Title: Human cytomegalovirus Protein TRS1 (TRS1) [Q6SVX2]

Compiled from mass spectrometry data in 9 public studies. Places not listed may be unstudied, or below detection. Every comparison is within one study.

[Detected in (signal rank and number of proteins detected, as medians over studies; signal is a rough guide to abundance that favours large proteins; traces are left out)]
- HFFF2 cells (Homo sapiens with Human betaherpesvirus 5)  no. 560 of 6800 (1 study)
- fibroblasts (Homo sapiens with human cytomegalovirus)  no. 860 of 6600 (1 study)
- HFFF-TERT fibroblasts (Homo sapiens with Human betaherpesvirus 5)  no. 2300 of 7000 (2 studies, 1300 to 3300)
- HFFF-TERT fibroblasts (Homo sapiens with human cytomegalovirus)  no. 4000 of 7300 (1 study)
- fibroblasts (Homo sapiens with Human betaherpesvirus 5)  no. 3900 of 6900 (1 study)

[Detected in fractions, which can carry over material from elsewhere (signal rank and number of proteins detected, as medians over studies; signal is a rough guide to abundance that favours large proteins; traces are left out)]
- fibroblasts, virions (human cytomegalovirus with Homo sapiens)  no. 26 of 400 (1 study)
- virions (Human betaherpesvirus 5 with Homo sapiens)  no. 120 of 2300 (2 studies, 110 to 140)
- HF-TERT fibroblasts, cell surface (Homo sapiens with human cytomegalovirus)  no. 500 of 1700 (1 study)